3,6-Dihydroxytetradec-8-enoic acid

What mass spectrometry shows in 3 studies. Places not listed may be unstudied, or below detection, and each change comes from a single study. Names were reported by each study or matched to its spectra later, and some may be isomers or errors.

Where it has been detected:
  larva (Danio rerio) — 1 study
  fibroblasts (Homo sapiens) — 1 study
  skeletal muscle (Mus musculus) — 1 study
  soft tissue sarcoma (Mus musculus) — 1 study